**PIGBOS1 Protein PIGBOS1 in Homo sapiens [A0A0B4J2F0]**

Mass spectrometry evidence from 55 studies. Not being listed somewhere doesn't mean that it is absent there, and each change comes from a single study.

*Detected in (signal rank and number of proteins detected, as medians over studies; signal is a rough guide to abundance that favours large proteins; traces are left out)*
• bone marrow plasma cells: rank 1700 of 3900 (1 study)
• skin-derived mast cells: rank 2100 of 4100 (1 study)
• left ventricle: rank 2800 of 6200 (3 studies, 2600 to 3400)
• neural progenitor cells: rank 3500 of 7500 (2 studies, 2600 to 4400)
• K562 cells: rank 3400 of 7100 (5 studies, 2800 to 3700)
• MV4-11 cells: rank 3700 of 8100 (2 studies, 2900 to 4600)
• AML cells: rank 3500 of 6600 (1 study)
• HCT116 cells: rank 3700 of 6500 (2 studies, 3300 to 4000)
• peripheral blood AML blasts: rank 3500 of 5500 (1 study)
• A549 cells: rank 4300 of 8100 (3 studies, 3600 to 5500)
• HMy2.C1R cells: rank 4400 of 7700 (1 study)
• MCF-7 cells: rank 4000 of 6200 (2 studies, 2500 to 5500)
• HaCaT cells: rank 3900 of 5800 (1 study)
• CD4+ T cells: rank 4600 of 7700 (1 study)
• A375 cells: rank 4600 of 7400 (2 studies, 3600 to 5500)
• U1 cells (Homo sapiens with Human immunodeficiency virus 1): rank 4300 of 6400 (1 study)
• U937 cells: rank 4300 of 6400 (1 study)
• Jurkat cells: rank 5100 of 8800 (2 studies, 4800 to 5400)
• HepG2 cells: rank 5100 of 8500 (3 studies, 4300 to 5700)
• MelJuSo cells: rank 4500 of 6700 (1 study)
• U2OS cells: rank 5300 of 8800 (2 studies, 4300 to 6200)
• Huh7 cells: rank 5800 of 9000 (2 studies, 5200 to 6400)

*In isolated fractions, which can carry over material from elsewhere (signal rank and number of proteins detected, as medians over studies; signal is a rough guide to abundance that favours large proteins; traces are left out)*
• K562 cells, mitochondria: rank 850 of 3100 (1 study)

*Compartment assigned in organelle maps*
• mitochondrion: NCI-H1568 cells, NCI-H1975 cells, NCI-H2009 cells

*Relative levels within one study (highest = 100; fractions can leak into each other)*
• COG-LL-355h cells 100, ALL-SIL cells 100, TMD5 cells 90, ALL-PO cells 87, down to MOLT-4 cells 42
• adipocytes 100
• PLC/PRF/5 cells 100, HuH-1 cells 98, HepG2 cells 63, HuH-6 cells 38, down to SNU-182 cells 23
• PLC/PRF/5 cells 100, HuH-1 cells 98, HepG2 cells 63, Huh-6 cells 38, down to SNU-182 cells 22
• fractions of MDA-MB-231 cells: motile vesicles 100, blebbisomes 76, large extracellular vesicles 23

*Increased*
• human ASC/TERT1 adipose-derived mesenchymal stem cells carrying an empty vector | osteogenic induction for 14 days vs growth medium (day 0), mock control cells | 2× (n=3)
• human neural stem cells differentiated in culture for 14 days vs human neural stem cells in culture | 14 days of differentiation (PBS) vs undifferentiated | 2× (n=3)
• laser-microdissected epithelial cells from human fallopian tube lesions and high-grade serous carcinoma | STIL vs FOXJ1-negative epithelium | 1.6× (n=8)
• human HCT116 cells | indisulam (24 h) vs DMSO | 1.6× (n=6)
• human HMC3 microglial cells | narciclasine (24 h) vs DMSO | 1.7× (n=3)
• human HMC3 microglial cells | Torin2 (24 h) vs DMSO | 1.9× (n=3)
• human K562 leukemia cells | CDS2 knockout vs control sgRNA | 1.5× (n=4)
• human MCF7 breast cancer cells | long-term estrogen-deprived (LTED) vs parental, both serum-starved and unstimulated | 5.4× (n=3)
• human MCF7 breast cancer cells | long-term estrogen deprivation vs parental regular medium | 4.1× (n=3)
• human ReNcell neural stem cells differentiated into neurons | day 18 vs day 0 of neuronal induction, 2D culture | 1.7× (n=2)
• human SH-SY5Y neuroblastoma cells | differentiated vs undifferentiated, wild type | 2× (n=3)
• human SH-SY5Y neuroblastoma cells | retinoic acid in 10% FBS for 6 days vs undifferentiated | 4.1× (n=3)
• human SH-SY5Y neuroblastoma cells | retinoic acid then retinoic acid plus TPA in 10% FBS for 6 days vs undifferentiated | 3.1× (n=3)
• human SH-SY5Y neuroblastoma cells | retinoic acid in 3% FBS for 6 days vs undifferentiated | 3.4× (n=3)
• human SH-SY5Y neuroblastoma cells | retinoic acid then retinoic acid plus TPA in 3% FBS for 6 days vs undifferentiated | 3.8× (n=3)
• human U251 glioblastoma cells under continuous temozolomide treatment | temozolomide for 6 days vs untreated | 1.7× (n=5)
• human U251 glioblastoma cells under continuous temozolomide treatment | temozolomide for 10 days vs untreated | 1.5× (n=5)

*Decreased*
• lysosomes isolated by Lyso-IP from human K562 CRISPRi cells (total lysosomal extract) | MYLIP knockdown vs non-targeting control | 1.3× (n=3)
• lysosomes isolated by Lyso-IP from human K562 CRISPRi cells (total lysosomal extract) | ATP6V1E1 knockdown vs non-targeting control | 1.3× (n=3)
• human MCF7 breast cancer cells | tamoxifen-resistant (TAMR) vs parental, both serum-starved and unstimulated | quantified only in parental 0 min (n=3)

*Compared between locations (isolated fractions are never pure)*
• Homo sapiens | primary adipocytes vs stromal vascular fraction | 4.1× higher (n=7)
• Homo sapiens CD4+ T cells | membrane/organelle fraction vs cytosol, resting cells | 15× higher (n=3)
• Homo sapiens | immortalized HCMEC/D3 cells vs primary HBMVEC | 7.1× higher (n=3)
• extracellular vesicles from human MDA-MB-231 breast cancer cells | MoVes vs small EVs | quantified only in MoVes (n=3)
• human neural stem cells | nucleus vs cytosol | 2.1× lower (n=4)